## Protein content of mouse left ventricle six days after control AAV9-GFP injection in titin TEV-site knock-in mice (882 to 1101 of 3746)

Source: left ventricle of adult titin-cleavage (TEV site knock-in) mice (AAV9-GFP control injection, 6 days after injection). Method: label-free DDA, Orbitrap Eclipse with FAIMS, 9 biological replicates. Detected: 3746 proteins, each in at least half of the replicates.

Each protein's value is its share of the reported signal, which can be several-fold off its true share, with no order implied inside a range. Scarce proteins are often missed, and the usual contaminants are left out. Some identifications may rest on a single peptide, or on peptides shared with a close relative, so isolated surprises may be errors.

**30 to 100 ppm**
• Abat 4-aminobutyrate aminotransferase, mitochondrial
• Agk Acylglycerol kinase, mitochondrial
• Agpat3 1-acyl-sn-glycerol-3-phosphate acyltransferase gamma
• Ahcy Adenosylhomocysteinase
• Ak4 Adenylate kinase 4, mitochondrial
• Anxa11 Annexin A11
• Ap2a1 AP-2 complex subunit alpha-1
• Apmap Adipocyte plasma membrane-associated protein
• Arl1 ADP-ribosylation factor-like protein 1
• Arpc4 Actin-related protein 2/3 complex subunit 4
• Asph Aspartyl/asparaginyl beta-hydroxylase
• Asrgl1 Isoaspartyl peptidase/L-asparaginase
• Atp5pf ATP synthase peripheral stalk subunit F6, mitochondrial
• Atpaf2 ATP synthase mitochondrial F1 complex assembly factor 2
• Brpf1 Bromodomain and PHD finger containing, 1
• Carhsp1 Calcium-regulated heat stable protein 1
• Cfh Complement factor H
• Chchd10 Coiled-coil-helix-coiled-coil-helix domain-containing 10
• Clic4 Chloride intracellular channel protein 4
• Copa Coatomer subunit alpha
• Cops2 COP9 signalosome complex subunit 2
• Cox20 Cytochrome c oxidase assembly protein COX20, mitochondrial
• Cpne3 Copine-3
• Cse1l Exportin-2
• Cyb5r1 NADH-cytochrome b5 reductase 1
• Dars1 Aspartate--tRNA ligase, cytoplasmic
• Dnaja3 DnaJ homolog subfamily A member 3, mitochondrial
• Dpp3 Dipeptidyl peptidase 3
• Dst Dystonin
• Dynlrb1 Dynein light chain roadblock
• Eif4a1 Eukaryotic initiation factor 4A-I
• Erp44 Endoplasmic reticulum resident protein 44
• Fblim1 Filamin-binding LIM protein 1
• Fkbp3 Peptidyl-prolyl cis-trans isomerase FKBP3
• Flnb Filamin-B
• Fsd2 Fibronectin type III and SPRY domain-containing protein 2
• Fus RNA-binding protein FUS
• G3bp1 Ras GTPase-activating protein-binding protein 1
• Gda Guanine deaminase
• Ghitm Growth hormone-inducible transmembrane protein
• Gls Glutaminase kidney isoform, mitochondrial
• Gm20441 Predicted gene 20441
• Gm20547 C3/C5 convertase
• Grsf1 G-rich sequence factor 1
• Gstz1 Maleylacetoacetate isomerase
• H3c1 Histone H3.1
• Hmgcl Hydroxymethylglutaryl-CoA lyase, mitochondrial
• Hnrnpf Heterogeneous nuclear ribonucleoprotein F
• Hnrnph2 Heterogeneous nuclear ribonucleoprotein H2
• Ighv1-50 Immunoglobulin heavy variable 1-50
• Isoc1 Isochorismatase domain-containing protein 1
• Kif5b Kinesin-1 heavy chain
• Lars2 Probable leucine--tRNA ligase, mitochondrial
• Metap2 Methionine aminopeptidase 2
• Mfge8 Lactadherin
• Mtor Serine/threonine-protein kinase mTOR
• Mtx1 Metaxin-1
• Mvp Major vault protein
• Ncl Nucleolin
• Ndufb3 NADH dehydrogenase [ubiquinone] 1 beta subcomplex subunit 3
• Pacsin2 Protein kinase C and casein kinase substrate in neurons protein 2
• Pacsin3 Protein kinase C and casein kinase II substrate protein 3
• Pakap Paralemmin A kinase anchor protein
• Palmd Palmdelphin
• Pam Peptidyl-glycine alpha-amidating monooxygenase
• Pcbp1 Poly(rC)-binding protein 1
• Pgam1 Phosphoglycerate mutase 1
• Pgd 6-phosphogluconate dehydrogenase, decarboxylating
• Pnp Purine nucleoside phosphorylase
• Poldip2 Polymerase delta-interacting protein 2
• Prpf19 Pre-mRNA-processing factor 19
• Psmb2 Proteasome subunit beta type-2
• Psmb6 Proteasome subunit beta type-6
• Ptbp1 Polypyrimidine tract-binding protein 1
• Ptgis Prostacyclin synthase
• Ranbp1 Ran-specific GTPase-activating protein
• Rars1 Arginine--tRNA ligase, cytoplasmic
• Rbbp9 Serine hydrolase RBBP9
• Rbp1 Retinol-binding protein 1
• Rmdn1 Regulator of microtubule dynamics protein 1
• Rpl24 Large ribosomal subunit protein eL24
• Rps13 40S ribosomal protein S13
• Sar1a GTP-binding protein SAR1a
• Sar1b Small COPII coat GTPase SAR1B
• Scarb2 Lysosome membrane protein 2
• Sdcbp Syntenin-1
• Sec23a Protein transport protein SEC23
• Septin8 Septin-8
• Serpina1b Alpha-1-antitrypsin 1-2
• Serpinb6b NK13
• Sfpq Splicing factor, proline- and glutamine-rich
• Sgcg Gamma-sarcoglycan
• Skp1 S-phase kinase-associated protein 1
• Snd1 Staphylococcal nuclease domain-containing protein 1
• Syne2 Nesprin-2
• Tecrl Trans-2,3-enoyl-CoA reductase-like
• Tiprl TIP41-like protein
• Tmem38a Trimeric intracellular cation channel type A
• Tnni3k Serine/threonine-protein kinase TNNI3K
• Tpd52l2 Tumor protein D54
• Txnrd1 Thioredoxin reductase 1, cytoplasmic
• Xpo1 Exportin-1

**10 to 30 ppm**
• A1bg Alpha-1B-glycoprotein
• Abcb10 ATP-binding cassette sub-family B member 10, mitochondrial
• Abcd3 ATP-binding cassette sub-family D member 3
• Abce1 ATP-binding cassette sub-family E member 1
• Acaa1a 3-ketoacyl-CoA thiolase A, peroxisomal
• Acp1 Low molecular weight cytosolic acid phosphatase
• Actr1a Alpha-centractin
• Adh1 Alcohol dehydrogenase 1
• Ahsa1 Activator of 90 kDa heat shock protein ATPase homolog 1
• Aldh1l2 Mitochondrial 10-formyltetrahydrofolate dehydrogenase
• Art3 NAD(P)(+)--arginine ADP-ribosyltransferase
• Atp6v1b2 V-type proton ATPase subunit B, brain isoform
• Bag2 BAG family molecular chaperone regulator 2
• Bms1 BMS1 homolog, ribosome assembly protein (Yeast)
• Ca3 Carbonic anhydrase 3
• Capn1 Calpain-1 catalytic subunit
• Cast Calpain inhibitor
• Cdc37 Hsp90 co-chaperone Cdc37
• Cmya5 Cardiomyopathy-associated protein 5
• Cops5 COP9 signalosome complex subunit 5
• Cops6 COP9 signalosome complex subunit 6
• Cox7a1 Cytochrome c oxidase subunit 7A1, mitochondrial
• Cspg4 Chondroitin sulfate proteoglycan 4
• Cul5 Cullin-5
• Cuta Protein CutA
• Dag1 Dystroglycan 1
• Dazap1 DAZ-associated protein 1
• Ddx39b Spliceosome RNA helicase Ddx39b
• Ddx5 Probable ATP-dependent RNA helicase DDX5
• Dhodh Dihydroorotate dehydrogenase (quinone), mitochondrial
• Dmac2l ATP synthase subunit s, mitochondrial
• Dnaja4 DnaJ homolog subfamily A member 4
• Eif3a Eukaryotic translation initiation factor 3 subunit A
• Eif3h Eukaryotic translation initiation factor 3 subunit H
• Eif4g1 Eukaryotic translation initiation factor 4 gamma 1
• Ephx1 Epoxide hydrolase 1
• Ezr Ezrin
• Fahd1 Oxaloacetate tautomerase FAHD1, mitochondrial
• Farsa Phenylalanine--tRNA ligase
• Fhl1 Four and a half LIM domains protein 1
• Flot1 Flotillin-1
• Gars1 Glycine--tRNA ligase
• Get3 ATPase GET3
• Gnb4 Guanine nucleotide-binding protein subunit beta-4
• Gps1 COP9 signalosome complex subunit 1
• Gstk1 Glutathione S-transferase kappa 1
• Hagh Hydroxyacylglutathione hydrolase, mitochondrial
• Hr Lysine-specific demethylase hairless
• Hsd17b11 Estradiol 17-beta-dehydrogenase 11
• Hspb8 Heat shock protein beta-8
• Htra2 Serine protease HTRA2, mitochondrial
• Ighm Immunoglobulin heavy constant mu
• Ighv1-7 Immunoglobulin heavy variable V1-7
• Igkc Immunoglobulin kappa constant
• Inhca Inhibitor of carbonic anhydrase
• Inpp5a Inositol-polyphosphate 5-phosphatase
• Macroh2a1 Core histone macro-H2A.1
• Map2k1 Dual specificity mitogen-activated protein kinase kinase 1
• Mapre1 Microtubule-associated protein RP/EB family member 1
• Mecr Enoyl-[acyl-carrier-protein] reductase, mitochondrial
• Mlip Muscular LMNA-interacting protein
• Mrpl10 Large ribosomal subunit protein uL10m
• Mrpl15 Large ribosomal subunit protein uL15m
• Mrpl23 Large ribosomal subunit protein uL23m
• Mrps22 Small ribosomal subunit protein mS22
• Msi2 RNA-binding protein Musashi homolog 2
• Mthfd1 C-1-tetrahydrofolate synthase, cytoplasmic
• Myadm Myeloid-associated differentiation marker
• Myot Myotilin
• Naca Nascent polypeptide-associated complex subunit alpha, muscle-specific form
• Nadk2 NAD kinase 2, mitochondrial
• Nars1 Asparagine--tRNA ligase, cytoplasmic
• Nmnat3 Nicotinamide/nicotinic acid mononucleotide adenylyltransferase 3
• Npepl1 Probable aminopeptidase NPEPL1
• Nqo2 Ribosyldihydronicotinamide dehydrogenase [quinone]
• Nt5dc3 5'-nucleotidase domain-containing protein 3
• Nucb1 Nucleobindin-1
• Pa2g4 Proliferation-associated protein 2G4
• Pak2 Serine/threonine-protein kinase PAK 2
• Pbxip1 Pre-B-cell leukemia transcription factor-interacting protein 1
• Pcmt1 Protein-L-isoaspartate O-methyltransferase
• Plcd1 1-phosphatidylinositol 4,5-bisphosphate phosphodiesterase delta-1
• Ppbp Chemokine subfamily B Cys-X-Cys
• Ppib Peptidyl-prolyl cis-trans isomerase B
• Ppm1b Protein-serine/threonine phosphatase
• Prdx4 Peroxiredoxin-4
• Prkar2a cAMP-dependent protein kinase type II-alpha regulatory subunit
• Psma4 Proteasome subunit alpha type-4
• Psmb7 Proteasome subunit beta type-7
• Rab5a Ras-related protein Rab-5A
• Rcn2 Reticulocalbin-2
• Rpl12 Large ribosomal subunit protein uL11
• Rpl18a 60S ribosomal protein L18a
• Rps12 40S ribosomal protein S12
• Rras2 Ras-related protein R-Ras2
• S100a11 Protein S100-A11
• Samhd1 Deoxynucleoside triphosphate triphosphohydrolase SAMHD1
• Sars Seryl-tRNA synthetase
• Scrn2 Secernin-2
• Scrn3 Secernin-3
• Serpinb9 Leukocyte elastase inhibitor
• Sh3bgr SH3 domain-binding glutamic acid-rich protein
• Slc27a1 Long-chain fatty acid transport protein 1
• Spr Sepiapterin reductase
• Synpo2 Synaptopodin-2
• Tbca Tubulin-specific chaperone A
• Tfrc Transferrin receptor protein 1
• Tnxb Tenascin X
• Tomm40 Mitochondrial import receptor subunit TOM40 homolog
• Tpp2 Tripeptidyl-peptidase 2
• Ttc1 Tetratricopeptide repeat protein 1
• Ttc19 Tetratricopeptide repeat protein 19, mitochondrial
• Tubb3 Tubulin beta-3 chain
• Uba3 NEDD8-activating enzyme E1 catalytic subunit
• Ubr4 E3 ubiquitin-protein ligase UBR4
• Vldlr Very low-density lipoprotein receptor
• Vps29 Vacuolar protein sorting-associated protein 29
• Zmpste24 CAAX prenyl protease 1 homolog